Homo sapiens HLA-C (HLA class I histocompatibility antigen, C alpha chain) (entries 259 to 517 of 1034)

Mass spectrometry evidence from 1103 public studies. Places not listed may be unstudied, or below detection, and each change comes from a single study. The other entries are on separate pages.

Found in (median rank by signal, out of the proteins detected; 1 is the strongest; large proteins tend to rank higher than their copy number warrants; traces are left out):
• HUVEC | rank 1900 of 8500 (3 studies, 1300 to 3100)
• right atrial appendage | rank 1300 of 3900 (1 study)
• sputum | rank 1000 of 2600 (1 study)
• intrahepatic cholangiocarcinoma cell lines | rank 1100 of 2700 (1 study)
• thyroid gland | rank 1300 of 4100 (2 studies, 1000 to 1600)
• MDA-MB-231 cells | rank 1400 of 4300 (32 studies, middle half 460 to 1900)
• skull | rank 1300 of 4200 (2 studies, 990 to 1700)
• CHP-212 cells | rank 900 of 1900 (1 study)
• monocyte-derived dendritic cells | rank 950 of 2100 (1 study)
• hepatocyte spheroids | rank 1200 of 3200 (3 studies, 940 to 2000)
• BT12 cells | rank 1000 of 2400 (1 study)
• gastric tumor tissue | rank 800 of 1500 (1 study)
• visceral adipose tissue | rank 1000 of 2400 (2 studies, 660 to 1400)
• vertebra bone marrow | rank 1600 of 5400 (1 study)
• iPSC-derived cardiomyocytes | rank 1700 of 6200 (5 studies, 1100 to 4000)
• cancer-associated fibroblasts | rank 1700 of 6700 (2 studies, 1300 to 2200)
• bone marrow stromal stem cells | rank 1300 of 3700 (1 study)
• liver | rank 1500 of 4900 (15 studies, middle half 890 to 2300)
• heart | rank 1200 of 3100 (4 studies, 910 to 2900)
• mobilized peripheral blood CD34+ cells | rank 1900 of 8300 (1 study)
• WM239A cells | rank 1800 of 7200 (1 study)
• BE(2)-C cells | rank 1800 of 7400 (1 study)
• RC-K8 cells | rank 1900 of 7800 (1 study)
• diffuse intrinsic pontine glioma cells | rank 1200 of 3300 (1 study)
• C-28/I2 cells | rank 1300 of 3800 (1 study)
• PEER cells | rank 1300 of 3400 (1 study)
• HCC38 cells | rank 670 of 960 (1 study)
• myocardium | rank 1700 of 6000 (1 study)
• MV4-11 cells | rank 1800 of 6700 (4 studies, 1100 to 2800)
• tubulointerstitium | rank 780 of 1300 (1 study)
• synovial fibroblasts | rank 1400 of 4100 (2 studies, 1300 to 1400)
• craniopharyngioma | rank 1300 of 3600 (1 study)
• adipose-derived stem cells | rank 1200 of 3100 (1 study)
• osteosarcoma cells | rank 1800 of 7100 (1 study)
• skull bone marrow | rank 1400 of 4300 (1 study)
• NB4 cells | rank 1700 of 6000 (1 study)
• lung tumor | rank 1500 of 4700 (5 studies, 500 to 3600)
• Huh7 xenograft tumor (Homo sapiens with Mus musculus) | rank 1400 of 4400 (1 study)
• tear fluid | rank 1000 of 2100 (4 studies, 290 to 1800)
• carotid artery | rank 1000 of 2200 (1 study)
• mitral valve | rank 1200 of 3000 (1 study)
• MelJuSo cells | rank 1600 of 5000 (2 studies, 1400 to 1700)
• 293T cells | rank 1600 of 5400 (2 studies, 660 to 2600)
• Calu-3 cells | rank 1900 of 7400 (2 studies, 1400 to 2400)
• ileum | rank 1300 of 3500 (1 study)
• SK-MEL-147 cells | rank 2000 of 8000 (1 study)
• Huh1 cells | rank 1700 of 5900 (2 studies)
• monocytes (Homo sapiens with Zika virus) | rank 1200 of 2800 (1 study)
• bladder cancer cell lines | rank 1500 of 4900 (1 study)
• breast cell lines | rank 1100 of 2300 (1 study)
• aortic endothelial cells | rank 2100 of 8600 (1 study)
• OVCAR-8 cells | rank 1700 of 6000 (3 studies, 470 to 3500)
• anus | rank 1100 of 2600 (1 study)
• iPSC-derived astrocytes (Homo sapiens with JC polyomavirus) | rank 2000 of 7600 (1 study)
• NCH82 cells | rank 1200 of 2600 (1 study)
• SQ20B cells | rank 1300 of 3200 (1 study)
• tumor interstitial fluid | rank 1100 of 2200 (1 study)
• Panc 10.05 cells | rank 1700 of 5500 (1 study)
• adrenal medulla | rank 1100 of 2400 (1 study)
• pluripotent stem cells | rank 1700 of 5600 (1 study)
• PL45 cells | rank 1100 of 2500 (1 study)
• peripheral blood mononuclear cells | rank 1800 of 6100 (4 studies, 350 to 3300)
• CD3+ T cells | rank 1300 of 3100 (1 study)
• giant cell tumor of bone cells | rank 1900 of 7000 (1 study)
• IGROV1 cells | rank 1700 of 5200 (1 study)
• H4 neuroglioma cells | rank 1400 of 3500 (1 study)
• fibroblasts (Homo sapiens with Human betaherpesvirus 5) | rank 1900 of 6900 (1 study)
• brain endothelial cells | rank 2100 of 8500 (1 study)
• memory T cells | rank 1700 of 5500 (1 study)
• HAP1 cells | rank 2000 of 7100 (8 studies, middle half 1200 to 2500)
• QBI-293 cells | rank 2000 of 7000 (1 study)
• blastocyst | rank 1800 of 5800 (1 study)
• AML blasts | rank 1800 of 5800 (2 studies, 1700 to 1900)
• microglia | rank 2000 of 7200 (1 study)
• terminal ileum | rank 930 of 1500 (1 study)
• DKFZ-BT40 cells | rank 1800 of 5600 (1 study)
• alveolar type 2 epithelial cells | rank 1200 of 2600 (1 study)
• liver spheroids | rank 1800 of 5900 (1 study)
• MCF10A cells | rank 2000 of 6800 (6 studies, 710 to 5000)
• HFF-1 cells | rank 1600 of 4700 (4 studies, 750 to 3200)
• CD34+ bone marrow cells | rank 1500 of 4100 (1 study)
• thoracic aorta | rank 2000 of 6800 (1 study)
• RT-112 cells | rank 1200 of 2600 (1 study)
• RKO cells | rank 1800 of 5600 (6 studies, 1300 to 2300)
• HEK293 cells | rank 1900 of 6000 (38 studies, middle half 1200 to 2600)
• esophageal epithelium | rank 1200 of 2500 (1 study)
• HPAC cells | rank 1200 of 2400 (1 study)
• Ramos cells | rank 1800 of 5500 (4 studies, 530 to 3600)
• hepatocytes | rank 1700 of 4600 (4 studies, 1200 to 3200)
• HCA2 fibroblasts | rank 1100 of 2000 (1 study)
• iris | rank 1300 of 2800 (1 study)
• enteroids | rank 2000 of 6300 (1 study)
• left ventricle | rank 1900 of 5600 (4 studies, 1300 to 4300)
• MOLT-16 cells | rank 1500 of 3400 (1 study)
• BT-20 cells | rank 2300 of 8100 (1 study)
• MDA-MB-415 cells | rank 1600 of 4000 (1 study)
• lung | rank 1500 of 3400 (9 studies, middle half 1100 to 1700)
• SK-OV-3 cells | rank 1600 of 3900 (3 studies, 670 to 2500)
• SUIT-2 cells | rank 1200 of 2100 (1 study)
• glioblastoma | rank 2000 of 6400 (3 studies, 810 to 2300)
• K029A cells | rank 2100 of 6600 (1 study)
• LOUCY cells | rank 1500 of 3600 (1 study)
• seminal vesicle | rank 1100 of 1800 (1 study)
• coronary artery endothelial cells | rank 1600 of 3900 (2 studies, 1200 to 2000)
• HaCaT cells | rank 2000 of 6200 (4 studies, 920 to 2800)
• pancreatic tumor | rank 1800 of 5100 (4 studies, 920 to 3300)
• PC-3 cells | rank 2100 of 6400 (7 studies, 1100 to 2800)
• induced pluripotent stem cells | rank 2200 of 7300 (16 studies, middle half 1400 to 3300)
• BLM cells | rank 2300 of 7700 (1 study)
• HEK293T cells | rank 2000 of 5700 (34 studies, middle half 1400 to 2900)
• carotid atherosclerotic plaque | rank 1700 of 4400 (1 study)
• GSC456 glioblastoma stem cells | rank 2200 of 7000 (1 study)
• ML-2 cells | rank 2000 of 5800 (1 study)
• HBEC3-KT cells | rank 1800 of 4600 (1 study)
• naive T cells | rank 1900 of 5400 (1 study)
• MDA-MB-468 cells | rank 1900 of 5400 (4 studies, 460 to 3800)
• NT2 cells | rank 2000 of 6100 (2 studies, 1400 to 2700)
• OV231 cells | rank 2200 of 7200 (1 study)
• peripheral blood AML blasts | rank 2000 of 5500 (1 study)
• DLD-1 cells | rank 2000 of 5600 (6 studies, 600 to 2700)
• glomerulus | rank 1100 of 1800 (4 studies, 610 to 1300)
• LN-18 cells | rank 1300 of 2300 (1 study)
• RPE1 cells | rank 1800 of 4600 (3 studies, 1500 to 2200)
• NCI-H1568 cells | rank 2200 of 7200 (1 study)
• hepatic stellate cells | rank 2100 of 6400 (1 study)
• pancreatic tumor epithelium | rank 1500 of 3200 (1 study)
• bone marrow mesenchymal stem cells | rank 1400 of 2900 (2 studies, 230 to 2600)
• MOLT-4 cells | rank 2000 of 5600 (2 studies, 1500 to 2500)
• olfactory bulb | rank 1600 of 3300 (1 study)
• temporal artery | rank 1700 of 4200 (1 study)
• thyroid | rank 1300 of 2200 (1 study)
• Patu-T cells | rank 1400 of 2800 (1 study)
• A549-ACE2 cells (Homo sapiens with Severe acute respiratory syndrome-related coronavirus) | rank 2100 of 5700 (1 study)
• brainstem | rank 1700 of 4000 (1 study)
• JJN-3 cells | rank 2500 of 8400 (1 study)
• occipital artery | rank 1800 of 4200 (1 study)
• luminal progenitor cells | rank 2100 of 5800 (1 study)
• right atrium | rank 2000 of 5200 (2 studies, 2000 to 2100)
• pancreatic cancer cells | rank 2200 of 6300 (3 studies, 2000 to 3500)
• prostate cancer organoids | rank 2300 of 7100 (1 study)
• cerebral cortex | rank 2200 of 6100 (2 studies, 2000 to 2400)
• peripheral blood leukemia cells | rank 2100 of 5600 (3 studies, 2000 to 2800)
• ChiPS4 cells | rank 1700 of 3900 (1 study)
• amniotic fluid cells | rank 1200 of 1800 (3 studies, 1100 to 1600)
• A375 cells | rank 2200 of 6000 (11 studies, middle half 1500 to 2700)
• sonicate fluid | rank 1500 of 2700 (1 study)
• C3A cells | rank 1700 of 3400 (1 study)
• T-REx-293 cells | rank 2400 of 7100 (2 studies)
• bronchial epithelial cells (Homo sapiens with Severe acute respiratory syndrome coronavirus 2) | rank 2100 of 5400 (1 study)
• HEL92.1.7 cells | rank 2200 of 5800 (1 study)
• skeletal muscle myotubes | rank 1700 of 3400 (2 studies, 1200 to 2200)
• H1975 cells | rank 1600 of 3000 (1 study)
• pancreatic β-like cell spheroids | rank 1400 of 2400 (1 study)
• glioblastoma stem cells | rank 1700 of 3400 (1 study)
• Hs 578T cells | rank 2200 of 5800 (1 study)
• retinal pigment epithelium | rank 2500 of 7100 (1 study)
• skeletal muscle | rank 2000 of 4400 (4 studies, 780 to 2900)
• left ventricle myocardium | rank 1500 of 2700 (3 studies, 340 to 1700)
• colon organoids | rank 2600 of 7500 (1 study)
• HPAF-II cells | rank 1500 of 2700 (3 studies, 980 to 1600)
• iPSC-derived endothelial cells | rank 2400 of 6700 (1 study)
• internal thoracic artery endothelial cells | rank 1600 of 3000 (1 study)
• retina | rank 1400 of 2100 (1 study)
• cerebellum | rank 1900 of 3900 (1 study)
• left atrium | rank 2200 of 5300 (1 study)
• MCF7 cells | rank 2600 of 7500 (10 studies, middle half 1900 to 3100)
• coronary artery smooth muscle cells | rank 1800 of 3600 (2 studies, 1500 to 2100)
• trophectoderm stem cells | rank 1700 of 3000 (1 study)
• GP2d cells | rank 2400 of 6200 (1 study)
• TEX cells | rank 2500 of 6800 (1 study)
• U2OS cells | rank 2100 of 4700 (15 studies, middle half 1500 to 2700)
• 293T cells (Homo sapiens with Severe acute respiratory syndrome coronavirus 2) | rank 2700 of 7600 (1 study)
• Jurkat cells | rank 2500 of 6700 (12 studies, middle half 2100 to 3800)
• embryoid bodies | rank 3000 of 9500 (1 study)
• HT-1080 cells | rank 2200 of 5000 (5 studies, 1300 to 4500)
• keratinocytes | rank 2000 of 4300 (3 studies, 1600 to 2300)
• stratum corneum | rank 1800 of 3500 (1 study)
• ABC-1 cells | rank 1800 of 3300 (1 study)
• JSQ-3 cells | rank 1800 of 3300 (1 study)
• JeKo-1 cells | rank 2300 of 5500 (1 study)
• medulla oblongata | rank 1700 of 2900 (1 study)
• ALL-SIL cells | rank 1800 of 3300 (1 study)
• trophectoderm-like cells | rank 2900 of 8600 (1 study)
• BT-549 cells | rank 2400 of 5900 (4 studies, 990 to 2900)
• VM-Cub-1 cells | rank 1600 of 2400 (1 study)
• cytotrophoblast progenitor cells | rank 1700 of 2900 (1 study)
• Expi293F cells | rank 1900 of 3400 (1 study)
• HGEK-16 gingival keratinocytes (Homo sapiens with Aggregatibacter aphrophilus with Aggregatibacter actinomycetemcomitans) | rank 1900 of 3300 (1 study)
• HK-2 cells (Homo sapiens with Severe acute respiratory syndrome coronavirus 2) | rank 2100 of 4300 (1 study)
• 2102Ep cells | rank 1800 of 3200 (1 study)
• fibroblasts | rank 2800 of 7300 (3 studies, 2100 to 4000)
• LGG275 astrocytoma cells | rank 2400 of 5300 (1 study)
• dermal microvascular endothelial cells | rank 2600 of 6500 (1 study)
• bronchial epithelial cells | rank 2400 of 5500 (1 study)
• U937 cells | rank 2500 of 5800 (5 studies, 540 to 2700)
• NALM-6 cells | rank 2900 of 8100 (1 study)
• kidney tubules | rank 2300 of 5000 (1 study)
• PeTa cells | rank 2000 of 3700 (1 study)
• placental villi (Homo sapiens with Zika virus) | rank 1800 of 3200 (1 study)
• AML cells | rank 2500 of 5800 (4 studies, 540 to 3700)
• medulloblastoma | rank 2900 of 8200 (1 study)
• mammary xenograft tumor (Homo sapiens with Mus musculus) | rank 3000 of 8300 (1 study)
• ovarian carcinoma | rank 2200 of 4400 (1 study)
• CCRF-CEM cells | rank 2000 of 3600 (1 study)
• T2 cells | rank 2200 of 4700 (1 study)
• medulloblastoma tumor | rank 3000 of 8300 (1 study)
• acute myeloid leukemia cells | rank 2200 of 4300 (1 study)
• mesenchymal stem cells | rank 2600 of 6300 (3 studies, 770 to 4400)
• bronchial epithelial cells (Homo sapiens with Severe acute respiratory syndrome-related coronavirus) | rank 2400 of 5400 (1 study)
• HFFF2 cells | rank 2700 of 6700 (1 study)
• myospheres | rank 1600 of 2500 (1 study)
• exocrine pancreas parenchyma | rank 2500 of 5900 (1 study)
• OVCAR-3 cells | rank 2900 of 7300 (3 studies, 1200 to 3400)
• colon cancer cells | rank 2600 of 6100 (1 study)
• skin organoid epidermis | rank 2800 of 7100 (1 study)
• heart left ventricle | rank 2500 of 5600 (2 studies, 1700 to 3400)
• A549 cells (Homo sapiens with Simian adenovirus Y25 with Severe acute respiratory syndrome coronavirus 2) | rank 2700 of 6400 (1 study)
• HPDE cells | rank 1700 of 2500 (1 study)
• tumor | rank 2700 of 6200 (1 study)
• placental villi | rank 1900 of 3200 (1 study)
• iPS cells | rank 2700 of 6600 (2 studies, 2200 to 3300)
• iPSC-derived myoblasts | rank 2600 of 5700 (1 study)
• meibomian gland carcinoma cells | rank 2100 of 3800 (1 study)
• low-grade serous ovarian carcinoma cell lines | rank 2500 of 5500 (1 study)
• interventricular septum | rank 2500 of 5400 (1 study)
• A549 cells | rank 2800 of 6700 (18 studies, middle half 1700 to 3600)
• OKF6/TERT1 cells | rank 2200 of 4100 (1 study)
• right ventricle myocardium | rank 1800 of 2600 (1 study)
• SW480 and SW620 cells | rank 2100 of 3700 (1 study)
• HGEK-16 gingival keratinocytes (Homo sapiens with Aggregatibacter actinomycetemcomitans) | rank 2000 of 3300 (1 study)
• UM-UC-3 cells | rank 2200 of 4100 (2 studies, 2200 to 2300)
• A549-hACE2 cells | rank 2800 of 6700 (1 study)
• Caco-2 cells (Homo sapiens with Severe acute respiratory syndrome coronavirus 2) | rank 2800 of 6300 (2 studies, 2000 to 3500)
• DAOY cells | rank 2700 of 5900 (2 studies, 460 to 4900)
• Ewing sarcoma xenograft tumors (Homo sapiens with Mus musculus) | rank 2600 of 5600 (1 study)
• pancreas | rank 2800 of 6300 (2 studies, 2500 to 3000)
• BEAS-2B cells | rank 2500 of 5100 (2 studies, 1200 to 3800)
• white matter | rank 2100 of 3600 (1 study)
• KBM-7 cells | rank 3000 of 7500 (1 study)
• pancreatic duct-like organoids | rank 2200 of 3900 (1 study)
• stem cell-derived cardiomyocyte aggregates | rank 2200 of 4000 (1 study)
• Flp-In 293 cells | rank 3100 of 7700 (1 study)
• A549-hACE2 cells (Homo sapiens with Severe acute respiratory syndrome coronavirus 2) | rank 2900 of 6700 (1 study)
• renal proximal tubular epithelial cells | rank 3100 of 7500 (1 study)
• OCI-AML3 cells | rank 2500 of 5100 (2 studies, 2100 to 3000)
• HMEC-1 cells | rank 2100 of 3300 (1 study)
• WPMY-1 cells | rank 2000 of 3100 (1 study)
• pancreatic islets | rank 2700 of 5800 (2 studies, 1100 to 4300)
• U1 cells (Homo sapiens with Human immunodeficiency virus 1) | rank 2900 of 6400 (1 study)
• pancreatic stroma | rank 2600 of 5300 (1 study)
• Kasumi-1 cells | rank 2800 of 5900 (1 study)
• HGEK-16 gingival keratinocytes (Homo sapiens with Aggregatibacter aphrophilus) | rank 2100 of 3300 (1 study)
• dental pulp stem cells | rank 2400 of 4400 (1 study)
• NIH:OVCAR-3 cells | rank 2500 of 4900 (1 study)
• Calu-3 cells (Homo sapiens with Severe acute respiratory syndrome coronavirus 2) | rank 3100 of 7400 (3 studies, 1500 to 3600)
• parietal cortex | rank 2200 of 3700 (1 study)
• cardiac organoids | rank 3000 of 6600 (1 study)
• renal proximal tubular epithelial cells (Homo sapiens with BK polyomavirus) | rank 3200 of 7500 (1 study)
• trophoblast stem cells | rank 2700 of 5200 (2 studies, 2400 to 3000)